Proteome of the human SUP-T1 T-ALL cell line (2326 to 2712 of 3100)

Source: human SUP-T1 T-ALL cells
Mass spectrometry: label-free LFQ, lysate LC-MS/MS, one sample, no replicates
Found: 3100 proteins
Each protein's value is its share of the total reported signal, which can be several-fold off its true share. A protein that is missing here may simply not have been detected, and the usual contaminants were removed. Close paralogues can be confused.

| Rank | Symbol | Protein | Share (ppm) |
| --- | --- | --- | --- |
| 2326 | GLIPR2 | Golgi-associated plant pathogenesis-related protein 1 | 20 |
| 2327 | ALAD | Delta-aminolevulinic acid dehydratase | 20 |
| 2328 | PPP3R1 | Calcineurin subunit B type 1 | 20 |
| 2329 | CCDC43 | Coiled-coil domain-containing protein 43 | 20 |
| 2330 | NCOR1 | Nuclear receptor corepressor 1 | 20 |
| 2331 | ALDH3A2/ALDH3B2/ALDH3B1/… | Aldehyde dehydrogenase family 3 member A2 | 20 |
| 2332 | MAP1LC3B/MAP1LC3B2/MAP1LC3A | Microtubule-associated protein 1 light chain 3 beta | 20 |
| 2333 | RABGGTA | Geranylgeranyl transferase type-2 subunit alpha | 20 |
| 2334 | MAVS | Mitochondrial antiviral-signaling protein | 19 |
| 2335 | ALG5 | Dolichyl-phosphate beta-glucosyltransferase | 19 |
| 2336 | RPE/RPEL1 | Ribulose-phosphate 3-epimerase | 19 |
| 2337 | PPP1R10 | Serine/threonine-protein phosphatase 1 regulatory subunit 10 | 19 |
| 2338 | WDFY1 | WD repeat and FYVE domain-containing protein 1 | 19 |
| 2339 | MRPL9 | Large ribosomal subunit protein bL9m | 19 |
| 2340 | SDAD1 | Protein SDA1 homolog | 19 |
| 2341 | CWF19L2 | CWF19-like protein 2 | 19 |
| 2342 | NUP37 | Nucleoporin Nup37 | 19 |
| 2343 | EMC1 | ER membrane protein complex subunit 1 | 19 |
| 2344 | QRICH1 | Transcriptional regulator QRICH1 | 19 |
| 2345 | MRPS18B | Small ribosomal subunit protein mS40 | 19 |
| 2346 | OSBPL11 | Oxysterol-binding protein-related protein 11 | 19 |
| 2347 | TERF2 | Telomeric repeat-binding factor 2 | 19 |
| 2348 | LPCAT1 | Lysophosphatidylcholine acyltransferase 1 | 19 |
| 2349 | AKAP8L | A-kinase anchor protein 8-like | 19 |
| 2350 | INTS13 | Integrator complex subunit 13 | 19 |
| 2351 | NDUFA12 | NADH dehydrogenase [ubiquinone] 1 alpha subcomplex subunit 12 | 19 |
| 2352 | AP3S1 | AP-3 complex subunit sigma-1 | 19 |
| 2353 | MCAT | Malonyl-CoA-acyl carrier protein transacylase, mitochondrial | 19 |
| 2354 | PEX19 | Peroxisomal biogenesis factor 19 | 19 |
| 2355 | BRD4 | Bromodomain-containing protein 4 | 19 |
| 2356 | LEMD3 | Inner nuclear membrane protein Man1 | 19 |
| 2357 | HIP1R | Huntingtin-interacting protein 1-related protein | 19 |
| 2358 | WDR44 | WD repeat-containing protein 44 | 19 |
| 2359 | UQCR10 | Cytochrome b-c1 complex subunit 9 | 19 |
| 2360 | INCENP | Inner centromere protein | 19 |
| 2361 | NMRAL1 | NmrA-like family domain-containing protein 1 | 19 |
| 2362 | TXLNG | Gamma-taxilin | 19 |
| 2363 | ACTR1B | Beta-centractin | 19 |
| 2364 | NOL10 | Nucleolar protein 10 | 19 |
| 2365 | ZNF346 | Zinc finger protein 346 | 19 |
| 2366 | PDCD2L | Programmed cell death protein 2-like | 19 |
| 2367 | EFL1 | Elongation factor-like GTPase 1 | 19 |
| 2368 | METTL3 | N(6)-adenosine-methyltransferase catalytic subunit METTL3 | 19 |
| 2369 | VPS13C | Intermembrane lipid transfer protein VPS13C | 19 |
| 2370 | CEP43 | Centrosomal protein 43 | 19 |
| 2371 | PM20D2 | Xaa-Arg dipeptidase | 19 |
| 2372 | DNAAF10 | Dynein axonemal assembly factor 10 | 19 |
| 2373 | UGDH | UDP-glucose 6-dehydrogenase | 19 |
| 2374 | MRPS25 | Small ribosomal subunit protein mS25 | 18 |
| 2375 | RMND5A | E3 ubiquitin-protein transferase RMND5A | 18 |
| 2376 | NDUFV3 | NADH dehydrogenase [ubiquinone] flavoprotein 3, mitochondrial | 18 |
| 2377 | USP3 | Ubiquitin carboxyl-terminal hydrolase 3 | 18 |
| 2378 | WAPL | Wings apart-like protein homolog | 18 |
| 2379 | RPP30 | Ribonuclease P protein subunit p30 | 18 |
| 2380 | DNPEP | Aspartyl aminopeptidase | 18 |
| 2381 | NAA25 | N-alpha-acetyltransferase 25, NatB auxiliary subunit | 18 |
| 2382 | RMDN1 | Regulator of microtubule dynamics protein 1 | 18 |
| 2383 | SYAP1 | Synapse-associated protein 1 | 18 |
| 2384 | MRPL16 | Large ribosomal subunit protein uL16m | 18 |
| 2385 | ID1 | DNA-binding protein inhibitor ID-1 | 18 |
| 2386 | PUS7 | Pseudouridylate synthase 7 homolog | 18 |
| 2387 | QTRT1 | Queuine tRNA-ribosyltransferase catalytic subunit 1 | 18 |
| 2388 | UAP1 | UDP-N-acetylhexosamine pyrophosphorylase | 18 |
| 2389 | SRPK2 | SRSF protein kinase 2 | 18 |
| 2390 | ABT1 | Activator of basal transcription 1 | 18 |
| 2391 | KRAS | GTPase KRas | 18 |
| 2392 | CD8A | T-cell surface glycoprotein CD8 alpha chain | 18 |
| 2393 | PEF1 | Peflin | 18 |
| 2394 | ETS1/ETS2 | Protein C-ets-1 | 18 |
| 2395 | PTRHD1 | Putative peptidyl-tRNA hydrolase PTRHD1 | 18 |
| 2396 | ISY1 | Pre-mRNA-splicing factor ISY1 homolog | 18 |
| 2397 | NSD2 | Histone-lysine N-methyltransferase NSD2 | 18 |
| 2398 | HEATR3 | HEAT repeat-containing protein 3 | 18 |
| 2399 | MRPL24 | Large ribosomal subunit protein uL24m | 18 |
| 2400 | SURF6 | Surfeit locus protein 6 | 18 |
| 2401 | FOCAD | Focadhesin | 18 |
| 2402 | MICOS13 | MICOS complex subunit MIC13 | 18 |
| 2403 | Q6ZSR9 | Uncharacterized protein FLJ45252 | 18 |
| 2404 | IGF2BP2 | Insulin-like growth factor 2 mRNA-binding protein 2 | 18 |
| 2405 | LARP4B | La-related protein 4B | 18 |
| 2406 | RGPD3/RGPD4 | RanBP2-like and GRIP domain-containing protein 3 | 18 |
| 2407 | TFIP11 | Tuftelin-interacting protein 11 | 18 |
| 2408 | RRP7A/RRP7BP | Ribosomal RNA-processing protein 7 homolog A | 18 |
| 2409 | AKAP1 | A-kinase anchor protein 1, mitochondrial | 18 |
| 2410 | SEC24D | Protein transport protein Sec24D | 18 |
| 2411 | RP2 | Protein XRP2 | 18 |
| 2412 | BUD13 | BUD13 homolog | 18 |
| 2413 | SHPK | Sedoheptulokinase | 17 |
| 2414 | QKI | KH domain-containing RNA-binding protein QKI | 17 |
| 2415 | PTER | N-acetyltaurine hydrolase | 17 |
| 2416 | GTF3C3 | General transcription factor 3C polypeptide 3 | 17 |
| 2417 | AK3 | GTP:AMP phosphotransferase AK3, mitochondrial | 17 |
| 2418 | CTDP1 | RNA polymerase II subunit A C-terminal domain phosphatase | 17 |
| 2419 | GTF3C5 | General transcription factor 3C polypeptide 5 | 17 |
| 2420 | TXNDC9 | Thioredoxin domain-containing protein 9 | 17 |
| 2421 | GTF3C1 | General transcription factor 3C polypeptide 1 | 17 |
| 2422 | PNO1 | RNA-binding protein PNO1 | 17 |
| 2423 | RAB5A | Ras-related protein Rab-5A | 17 |
| 2424 | GNPNAT1 | Glucosamine 6-phosphate N-acetyltransferase | 17 |
| 2425 | UPF2 | Regulator of nonsense transcripts 2 | 17 |
| 2426 | SEC62 | Translocation protein SEC62 | 17 |
| 2427 | SPTLC1 | Serine palmitoyltransferase 1 | 17 |
| 2428 | EHD1 | EH domain-containing protein 1 | 17 |
| 2429 | POLR1A | DNA-directed RNA polymerase I subunit RPA1 | 17 |
| 2430 | WDR48 | WD repeat-containing protein 48 | 17 |
| 2431 | POLR1E | DNA-directed RNA polymerase I subunit RPA49 | 17 |
| 2432 | MEN1 | Menin | 17 |
| 2433 | RBM42 | RNA-binding protein 42 | 17 |
| 2434 | MYD88 | Myeloid differentiation primary response protein MyD88 | 17 |
| 2435 | TPMT | Thiopurine S-methyltransferase | 17 |
| 2436 | PSPH | Phosphoserine phosphatase | 17 |
| 2437 | SCD | Stearoyl-CoA desaturase | 17 |
| 2438 | MRFAP1 | MORF4 family-associated protein 1 | 17 |
| 2439 | CLPTM1L | Lipid scramblase CLPTM1L | 17 |
| 2440 | DNAJC3 | DnaJ homolog subfamily C member 3 | 17 |
| 2441 | CCDC22 | Coiled-coil domain-containing protein 22 | 17 |
| 2442 | PALLD/MYPN | Palladin | 17 |
| 2443 | WDR4 | tRNA (guanine-N(7)-)-methyltransferase non-catalytic subunit WDR4 | 17 |
| 2444 | EIF1AD | Probable RNA-binding protein EIF1AD | 17 |
| 2445 | NUCKS1 | Nuclear ubiquitous casein and cyclin-dependent kinase substrate 1 | 17 |
| 2446 | MDP1 | Magnesium-dependent phosphatase 1 | 17 |
| 2447 | AP1S1 | AP-1 complex subunit sigma-1A | 17 |
| 2448 | THAP11 | THAP domain-containing protein 11 | 17 |
| 2449 | LSM1 | U6 snRNA-associated Sm-like protein LSm1 | 17 |
| 2450 | WDR46 | WD repeat-containing protein 46 | 17 |
| 2451 | KDM2A | Lysine-specific demethylase 2A | 17 |
| 2452 | VPS28 | Vacuolar protein sorting-associated protein 28 homolog | 17 |
| 2453 | NDC1 | Nucleoporin NDC1 | 17 |
| 2454 | SS18 | Protein SSXT | 17 |
| 2455 | PSME4 | Proteasome activator complex subunit 4 | 17 |
| 2456 | QTRT2 | Queuine tRNA-ribosyltransferase accessory subunit 2 | 17 |
| 2457 | POLR1G | DNA-directed RNA polymerase I subunit RPA34 | 17 |
| 2458 | FAM162A | Protein FAM162A | 17 |
| 2459 | NCAPD3 | Condensin-2 complex subunit D3 | 17 |
| 2460 | MAIP1 | m-AAA protease-interacting protein 1, mitochondrial | 17 |
| 2461 | PLK1 | Serine/threonine-protein kinase PLK1 | 17 |
| 2462 | RACGAP1 | Rac GTPase-activating protein 1 | 17 |
| 2463 | CDK5RAP3 | CDK5 regulatory subunit-associated protein 3 | 16 |
| 2464 | GRN | Progranulin | 16 |
| 2465 | FBXW11 | F-box/WD repeat-containing protein 11 | 16 |
| 2466 | POLR2K | DNA-directed RNA polymerases I, II, and III subunit RPABC4 | 16 |
| 2467 | AGO2 | Protein argonaute-2 | 16 |
| 2468 | SNAPIN | SNARE-associated protein Snapin | 16 |
| 2469 | PITPNA | Phosphatidylinositol transfer protein alpha isoform | 16 |
| 2470 | ANKFY1 | Rabankyrin-5 | 16 |
| 2471 | DARS2 | Aspartate--tRNA ligase, mitochondrial | 16 |
| 2472 | NIPBL | Nipped-B-like protein | 16 |
| 2473 | UBE2H | Ubiquitin-conjugating enzyme E2 H | 16 |
| 2474 | THUMPD3 | tRNA (guanine(6)-N(2))-methyltransferase THUMP3 | 16 |
| 2475 | RNF181 | E3 ubiquitin-protein ligase RNF181 | 16 |
| 2476 | BTAF1 | TATA-binding protein-associated factor 172 | 16 |
| 2477 | HIRIP3 | HIRA-interacting protein 3 | 16 |
| 2478 | GM2A | Ganglioside GM2 activator | 16 |
| 2479 | ATXN3 | Ataxin-3 | 16 |
| 2480 | MRPL44 | Large ribosomal subunit protein mL44 | 16 |
| 2481 | ETFDH | Electron transfer flavoprotein-ubiquinone oxidoreductase, mitochondrial | 16 |
| 2482 | AARS2 | Alanine--tRNA ligase, mitochondrial | 16 |
| 2483 | NSUN5/NSUN5P2/NSUN5P1 | 28S rRNA (cytosine-C(5))-methyltransferase | 16 |
| 2484 | CDCA8 | Borealin | 16 |
| 2485 | DPP9 | Dipeptidyl peptidase 9 | 16 |
| 2486 | NECAP2 | Adaptin ear-binding coat-associated protein 2 | 16 |
| 2487 | TSG101 | Tumor susceptibility gene 101 protein | 16 |
| 2488 | HCCS | Holocytochrome c-type synthase | 16 |
| 2489 | PELO | Protein pelota homolog | 16 |
| 2490 | DCUN1D1 | DCN1-like protein 1 | 16 |
| 2491 | MECP2 | Methyl-CpG-binding protein 2 | 16 |
| 2492 | IMP3 | U3 small nucleolar ribonucleoprotein protein IMP3 | 16 |
| 2493 | SH3GL1/SH3GL2 | Endophilin-A2 | 16 |
| 2494 | C19orf53 | Leydig cell tumor 10 kDa protein homolog | 16 |
| 2495 | RCL1 | RNA 3'-terminal phosphate cyclase-like protein | 16 |
| 2496 | CHMP1B | Charged multivesicular body protein 1b | 16 |
| 2497 | SENP3 | Sentrin-specific protease 3 | 16 |
| 2498 | SLC25A20 | Mitochondrial carnitine/acylcarnitine carrier protein | 16 |
| 2499 | USP47 | Ubiquitin carboxyl-terminal hydrolase 47 | 16 |
| 2500 | ARFGEF1 | Brefeldin A-inhibited guanine nucleotide-exchange protein 1 | 16 |
| 2501 | FGD3 | FYVE, RhoGEF and PH domain-containing protein 3 | 16 |
| 2502 | ARHGAP30/ARHGAP32/ARHGAP31 | Rho GTPase-activating protein 30 | 16 |
| 2503 | NOC4L | Nucleolar complex protein 4 homolog | 16 |
| 2504 | UBE2Z | Ubiquitin-conjugating enzyme E2 Z | 16 |
| 2505 | TRMT2A | tRNA (uracil-5-)-methyltransferase homolog A | 15 |
| 2506 | ELP3 | Elongator complex protein 3 | 15 |
| 2507 | IPO11 | Importin-11 | 15 |
| 2508 | PSMG4 | Proteasome assembly chaperone 4 | 15 |
| 2509 | SEPTIN8 | Septin-8 | 15 |
| 2510 | BNIP1 | Vesicle transport protein SEC20 | 15 |
| 2511 | CLPTM1 | Putative lipid scramblase CLPTM1 | 15 |
| 2512 | NOP9 | Nucleolar protein 9 | 15 |
| 2513 | ASH2L | Set1/Ash2 histone methyltransferase complex subunit ASH2 | 15 |
| 2514 | WRAP53 | Telomerase Cajal body protein 1 | 15 |
| 2515 | ANAPC7 | Anaphase-promoting complex subunit 7 | 15 |
| 2516 | STUB1 | E3 ubiquitin-protein ligase CHIP | 15 |
| 2517 | TTC9C | Tetratricopeptide repeat protein 9C | 15 |
| 2518 | DOHH | Deoxyhypusine hydroxylase | 15 |
| 2519 | MRPL38 | Large ribosomal subunit protein mL38 | 15 |
| 2520 | EPHB6 | Ephrin type-B receptor 6 | 15 |
| 2521 | SOAT1 | Sterol O-acyltransferase 1 | 15 |
| 2522 | EHMT2 | Histone-lysine N-methyltransferase EHMT2 | 15 |
| 2523 | COMMD3 | COMM domain-containing protein 3 | 15 |
| 2524 | PHF14 | PHD finger protein 14 | 15 |
| 2525 | CETN2/CETN1 | Centrin-2 | 15 |
| 2526 | MRPL54 | Large ribosomal subunit protein mL54 | 15 |
| 2527 | DBT | Lipoamide acyltransferase component of branched-chain alpha-keto acid dehydrogenase complex, mitochondrial | 15 |
| 2528 | PUM2 | Pumilio homolog 2 | 15 |
| 2529 | LDLR | Low-density lipoprotein receptor | 15 |
| 2530 | RPF2 | Ribosome production factor 2 homolog | 15 |
| 2531 | EP300 | Histone acetyltransferase p300 | 15 |
| 2532 | GINS4 | DNA replication complex GINS protein SLD5 | 15 |
| 2533 | MAEA | E3 ubiquitin-protein transferase MAEA | 15 |
| 2534 | ERBIN/LRRC7 | Erbin | 15 |
| 2535 | ELF1/ELF4 | ETS-related transcription factor Elf-1 | 15 |
| 2536 | MRPS15 | Small ribosomal subunit protein uS15m | 15 |
| 2537 | RPP40 | Ribonuclease P protein subunit p40 | 15 |
| 2538 | RHOT2 | Mitochondrial Rho GTPase 2 | 15 |
| 2539 | DMAP1 | DNA methyltransferase 1-associated protein 1 | 15 |
| 2540 | RGS10 | Regulator of G-protein signaling 10 | 15 |
| 2541 | ALKBH5 | RNA demethylase ALKBH5 | 15 |
| 2542 | GPATCH8/ZNF804A/ZNF804B | G patch domain-containing protein 8 | 15 |
| 2543 | TRIM24 | Transcription intermediary factor 1-alpha | 15 |
| 2544 | RBM12B | RNA-binding protein 12B | 15 |
| 2545 | DAP3 | Small ribosomal subunit protein mS29 | 15 |
| 2546 | CUSTOS | Protein CUSTOS | 15 |
| 2547 | MRPS16 | Small ribosomal subunit protein bS16m | 15 |
| 2548 | PREB | Guanine nucleotide-exchange factor SEC12 | 15 |
| 2549 | STK38 | Serine/threonine-protein kinase 38 | 15 |
| 2550 | KGD4 | Alpha-ketoglutarate dehydrogenase component 4 | 15 |
| 2551 | CCZ1/CCZ1B | Vacuolar fusion protein CCZ1 homolog | 15 |
| 2552 | CAMK4 | Calcium/calmodulin-dependent protein kinase type IV | 15 |
| 2553 | EHMT1 | Histone-lysine N-methyltransferase EHMT1 | 15 |
| 2554 | FAHD1 | Oxaloacetate tautomerase FAHD1, mitochondrial | 15 |
| 2555 | SUMF2 | Inactive C-alpha-formylglycine-generating enzyme 2 | 15 |
| 2556 | FIBP | Acidic fibroblast growth factor intracellular-binding protein | 15 |
| 2557 | ERI3 | ERI1 exoribonuclease 3 | 15 |
| 2558 | OSBPL9 | Oxysterol-binding protein-related protein 9 | 15 |
| 2559 | MLH1 | DNA mismatch repair protein Mlh1 | 14 |
| 2560 | YJU2 | Splicing factor YJU2 | 14 |
| 2561 | WRNIP1 | ATPase WRNIP1 | 14 |
| 2562 | TDP2 | Tyrosyl-DNA phosphodiesterase 2 | 14 |
| 2563 | STEEP1 | STING ER exit protein | 14 |
| 2564 | WIPF1 | WAS/WASL-interacting protein family member 1 | 14 |
| 2565 | NCSTN | Nicastrin | 14 |
| 2566 | ABHD16A | Phosphatidylserine lipase ABHD16A | 14 |
| 2567 | MRPS35 | Small ribosomal subunit protein mS35 | 14 |
| 2568 | MPC2 | Mitochondrial pyruvate carrier 2 | 14 |
| 2569 | PLCL1/PLCL2 | Inactive phospholipase C-like protein 1 | 14 |
| 2570 | HSDL1 | Inactive hydroxysteroid dehydrogenase-like protein 1 | 14 |
| 2571 | TUBGCP2 | Gamma-tubulin complex component 2 | 14 |
| 2572 | MYL4 | Myosin light chain 4 | 14 |
| 2573 | NCK1 | SH2/SH3 adapter protein NCK1 | 14 |
| 2574 | CKAP2 | Cytoskeleton-associated protein 2 | 14 |
| 2575 | LDB1/LDB2 | LIM domain-binding protein 1 | 14 |
| 2576 | RIOX1 | Ribosomal oxygenase 1 | 14 |
| 2577 | PDLIM5 | PDZ and LIM domain protein 5 | 14 |
| 2578 | ABRAXAS2 | BRISC complex subunit Abraxas 2 | 14 |
| 2579 | CDC123 | Translation initiation factor eIF2 assembly protein | 14 |
| 2580 | CTSA | Lysosomal protective protein | 14 |
| 2581 | SPAG7 | Sperm-associated antigen 7 | 14 |
| 2582 | MIA3 | Transport and Golgi organization protein 1 homolog | 14 |
| 2583 | HS2ST1 | Heparan sulfate 2-O-sulfotransferase 1 | 14 |
| 2584 | GOSR1 | Golgi SNAP receptor complex member 1 | 14 |
| 2585 | DPM3 | Dolichol-phosphate mannosyltransferase subunit 3 | 14 |
| 2586 | ZNF830 | Zinc finger protein 830 | 14 |
| 2587 | PI4KA/PI4KAP2 | Phosphatidylinositol 4-kinase alpha | 14 |
| 2588 | TAF5 | Transcription initiation factor TFIID subunit 5 | 14 |
| 2589 | URB1 | Nucleolar pre-ribosomal-associated protein 1 | 14 |
| 2590 | CISD1 | CDGSH iron-sulfur domain-containing protein 1 | 14 |
| 2591 | RASAL3/DAB2IP/RASAL2 | RAS protein activator like-3 | 14 |
| 2592 | IREB2 | Iron-responsive element-binding protein 2 | 14 |
| 2593 | GTF2A1 | Transcription initiation factor IIA subunit 1 | 14 |
| 2594 | KIF23 | Kinesin-like protein KIF23 | 14 |
| 2595 | GOLGB1 | Golgin subfamily B member 1 | 14 |
| 2596 | GAK | Cyclin-G-associated kinase | 14 |
| 2597 | USP19 | Ubiquitin carboxyl-terminal hydrolase 19 | 14 |
| 2598 | DERPC | Decreased expression in renal and prostate cancer protein | 14 |
| 2599 | GLCCI1 | Glucocorticoid-induced transcript 1 protein | 14 |
| 2600 | PTGES2 | Prostaglandin E synthase 2 | 14 |
| 2601 | RLIG1 | RNA ligase 1 | 14 |
| 2602 | YME1L1 | ATP-dependent zinc metalloprotease YME1L1 | 14 |
| 2603 | LDAH | Lipid droplet-associated hydrolase | 14 |
| 2604 | SRPRA | Signal recognition particle receptor subunit alpha | 14 |
| 2605 | HMCES | Abasic site processing protein HMCES | 14 |
| 2606 | TTF2 | Transcription termination factor 2 | 13 |
| 2607 | GINS2 | DNA replication complex GINS protein PSF2 | 13 |
| 2608 | HOOK3 | Protein Hook homolog 3 | 13 |
| 2609 | NVL | Nuclear valosin-containing protein-like | 13 |
| 2610 | FXR1 | RNA-binding protein FXR1 | 13 |
| 2611 | THOC7 | THO complex subunit 7 | 13 |
| 2612 | METTL16 | RNA N(6)-adenosine-methyltransferase METTL16 | 13 |
| 2613 | SLC12A2 | Solute carrier family 12 member 2 | 13 |
| 2614 | CASP7 | Caspase-7 | 13 |
| 2615 | HDAC3 | Histone deacetylase 3 | 13 |
| 2616 | MRPL50 | Large ribosomal subunit protein mL50 | 13 |
| 2617 | USP24 | Ubiquitin carboxyl-terminal hydrolase 24 | 13 |
| 2618 | LSM14B | Protein LSM14 homolog B | 13 |
| 2619 | CWC27 | Spliceosome-associated protein CWC27 homolog | 13 |
| 2620 | FXR2 | RNA-binding protein FXR2 | 13 |
| 2621 | NELFB | Negative elongation factor B | 13 |
| 2622 | CDS2 | Phosphatidate cytidylyltransferase 2 | 13 |
| 2623 | MCCC1 | Methylcrotonoyl-CoA carboxylase subunit alpha, mitochondrial | 13 |
| 2624 | VAMP7 | Vesicle-associated membrane protein 7 | 13 |
| 2625 | PIH1D1 | PIH1 domain-containing protein 1 | 13 |
| 2626 | CHCHD4 | Mitochondrial intermembrane space import and assembly protein 40 | 13 |
| 2627 | CEP41 | Centrosomal protein of 41 kDa | 13 |
| 2628 | RRAGC/RRAGD | Ras-related GTP-binding protein C | 13 |
| 2629 | RNF214 | RING finger protein 214 | 13 |
| 2630 | ZFP91 | E3 ubiquitin-protein ligase ZFP91 | 13 |
| 2631 | YPEL5 | Protein yippee-like 5 | 13 |
| 2632 | PLD3 | 5'-3' exonuclease PLD3 | 13 |
| 2633 | POP1 | Ribonucleases P/MRP protein subunit POP1 | 13 |
| 2634 | LCMT2 | tRNA wybutosine-synthesizing protein 4 | 13 |
| 2635 | HECTD1 | E3 ubiquitin-protein ligase HECTD1 | 13 |
| 2636 | CCNB1 | G2/mitotic-specific cyclin-B1 | 13 |
| 2637 | ATXN2 | Ataxin-2 | 13 |
| 2638 | CDC23 | Cell division cycle protein 23 homolog | 13 |
| 2639 | TEX264 | Testis-expressed protein 264 | 13 |
| 2640 | BIRC6/MIEF2 | Dual E2 ubiquitin-conjugating enzyme/E3 ubiquitin-protein ligase BIRC6 | 13 |
| 2641 | PRMT3 | Protein arginine N-methyltransferase 3 | 13 |
| 2642 | RRP15 | RRP15-like protein | 13 |
| 2643 | DGKA | Diacylglycerol kinase alpha | 13 |
| 2644 | PAK1IP1 | p21-activated protein kinase-interacting protein 1 | 13 |
| 2645 | POLR1F | DNA-directed RNA polymerase I subunit RPA43 | 13 |
| 2646 | BCKDHB | 2-oxoisovalerate dehydrogenase subunit beta, mitochondrial | 13 |
| 2647 | TACC1 | Transforming acidic coiled-coil-containing protein 1 | 13 |
| 2648 | MRPS34 | Small ribosomal subunit protein mS34 | 13 |
| 2649 | RABGEF1 | Rab5 GDP/GTP exchange factor | 13 |
| 2650 | NOM1 | Nucleolar MIF4G domain-containing protein 1 | 13 |
| 2651 | CAMK2G | Calcium/calmodulin-dependent protein kinase type II subunit gamma | 13 |
| 2652 | PICALM/SNAP91 | Phosphatidylinositol-binding clathrin assembly protein | 13 |
| 2653 | GEMIN6 | Gem-associated protein 6 | 13 |
| 2654 | ROCK1 | Rho-associated protein kinase 1 | 13 |
| 2655 | TRMT1 | tRNA (guanine(26)-N(2))-dimethyltransferase | 13 |
| 2656 | GPX1 | Glutathione peroxidase 1 | 12 |
| 2657 | CARMIL2 | Capping protein, Arp2/3 and myosin-I linker protein 2 | 12 |
| 2658 | IPO8 | Importin-8 | 12 |
| 2659 | PTPN2 | Tyrosine-protein phosphatase non-receptor type 2 | 12 |
| 2660 | TAF10 | Transcription initiation factor TFIID subunit 10 | 12 |
| 2661 | SLC25A4 | ADP/ATP translocase 1 | 12 |
| 2662 | ZCCHC8 | Zinc finger CCHC domain-containing protein 8 | 12 |
| 2663 | SBDS | Ribosome maturation protein SBDS | 12 |
| 2664 | TPRKB | EKC/KEOPS complex subunit TPRKB | 12 |
| 2665 | SAP130 | Histone deacetylase complex subunit SAP130 | 12 |
| 2666 | NOB1 | RNA-binding protein NOB1 | 12 |
| 2667 | CCNK | Cyclin-K | 12 |
| 2668 | COMMD8 | COMM domain-containing protein 8 | 12 |
| 2669 | TAF4/TAF4B | Transcription initiation factor TFIID subunit 4 | 12 |
| 2670 | CDC27 | Cell division cycle protein 27 homolog | 12 |
| 2671 | OARD1 | ADP-ribose glycohydrolase OARD1 | 12 |
| 2672 | BUB1B | Mitotic checkpoint serine/threonine-protein kinase BUB1 beta | 12 |
| 2673 | GMPPA | Mannose-1-phosphate guanylyltransferase regulatory subunit alpha | 12 |
| 2674 | CDC40 | Pre-mRNA-processing factor 17 | 12 |
| 2675 | TMEM43 | Transmembrane protein 43 | 12 |
| 2676 | THG1L | Probable tRNA(His) guanylyltransferase | 12 |
| 2677 | PML | Protein PML | 12 |
| 2678 | JAK1 | Tyrosine-protein kinase JAK1 | 12 |
| 2679 | NLN | Neurolysin, mitochondrial | 12 |
| 2680 | MED29 | Mediator of RNA polymerase II transcription subunit 29 | 12 |
| 2681 | NBN | Nibrin | 12 |
| 2682 | IRF2BP2 | Interferon regulatory factor 2-binding protein 2 | 12 |
| 2683 | RSF1 | Remodeling and spacing factor 1 | 12 |
| 2684 | CHMP3 | Charged multivesicular body protein 3 | 12 |
| 2685 | DDA1 | DET1- and DDB1-associated protein 1 | 12 |
| 2686 | IRF2BP1 | Interferon regulatory factor 2-binding protein 1 | 12 |
| 2687 | PPP4R1 | Serine/threonine-protein phosphatase 4 regulatory subunit 1 | 12 |
| 2688 | EAPP | E2F-associated phosphoprotein | 12 |
| 2689 | FRYL | Protein furry homolog-like | 12 |
| 2690 | RABGAP1/RABGAP1L | Rab GTPase-activating protein 1 | 12 |
| 2691 | ERCC6L | DNA excision repair protein ERCC-6-like | 12 |
| 2692 | RAP2B/RAP2A | Ras-related protein Rap-2b | 12 |
| 2693 | NSA2 | Ribosome biogenesis protein NSA2 homolog | 12 |
| 2694 | MRPL23 | Large ribosomal subunit protein uL23m | 12 |
| 2695 | PUS1 | Pseudouridylate synthase 1 homolog | 12 |
| 2696 | TRAF6 | TNF receptor-associated factor 6 | 12 |
| 2697 | POU2F1/POU2F2/POU2F3 | POU domain, class 2, transcription factor 1 | 12 |
| 2698 | PDHX | Pyruvate dehydrogenase protein X component, mitochondrial | 12 |
| 2699 | STXBP3 | Syntaxin-binding protein 3 | 12 |
| 2700 | CPSF4/CPSF4L | Cleavage and polyadenylation specificity factor subunit 4 | 12 |
| 2701 | FER/FES | Tyrosine-protein kinase Fer | 12 |
| 2702 | RBBP6 | E3 ubiquitin-protein ligase RBBP6 | 12 |
| 2703 | STRN4 | Striatin-4 | 12 |
| 2704 | RSBN1L | Lysine-specific demethylase RSBN1L | 12 |
| 2705 | SUPV3L1 | ATP-dependent RNA helicase SUPV3L1, mitochondrial | 12 |
| 2706 | TMEM209 | Transmembrane protein 209 | 12 |
| 2707 | KIF20A | Kinesin-like protein KIF20A | 12 |
| 2708 | CDCA2 | Cell division cycle-associated protein 2 | 12 |
| 2709 | SLAIN2 | SLAIN motif-containing protein 2 | 12 |
| 2710 | RASA1 | Ras GTPase-activating protein 1 | 12 |
| 2711 | RINT1 | RAD50-interacting protein 1 | 12 |
| 2712 | EIF4EBP2 | Eukaryotic translation initiation factor 4E-binding protein 2 | 12 |